Heart proteome of growth hormone receptor knockout pigs versus wild-type pigs

Growth hormone acts through its receptor (GHR), largely by stimulating production of IGF-1, and people who lack a working receptor have Laron syndrome, a form of dwarfism. Heart tissue from GHR knockout pigs, a large-animal model of this syndrome, was compared with heart tissue from wild-type pigs.

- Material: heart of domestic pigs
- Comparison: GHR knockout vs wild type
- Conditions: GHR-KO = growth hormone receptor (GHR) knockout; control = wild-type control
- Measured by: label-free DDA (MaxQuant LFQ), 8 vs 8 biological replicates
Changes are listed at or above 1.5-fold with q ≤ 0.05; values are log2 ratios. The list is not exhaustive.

Of 936 proteins tested, 6 were higher and 1 lower in “GHR-KO” than in “control”.

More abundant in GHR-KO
gene or accession,protein name,log2 ratio,replicates agreeing
XP_001924218.1,carbonic anhydrase 1,+1.0,8/8
XP_005654459.1,elongation factor 1-alpha 1 isoform X1,+0.9,8/8
OXCT1,"Succinyl-CoA:3-ketoacid coenzyme A transferase 1, mitochondrial",+0.8,8/8
XP_013852658.1,histone H2A type 2-C,+0.8,7/7
XP_020934317.1,histone H2A.V,+0.6,8/8
PPIA,Peptidyl-prolyl cis-trans isomerase A,+0.6,8/8

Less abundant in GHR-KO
gene or accession,description,log2 ratio,replicates agreeing
XP_020957143.1,fibrinogen alpha chain isoform X2,-0.8,8/8

Very few proteins differ between the groups. Among those higher in knockout hearts is OXCT1, the enzyme that lets the heart use ketone bodies as fuel. Carbonic anhydrase 1 (a red blood cell protein) and fibrinogen come from blood, so their changes may partly reflect how much blood the tissue held.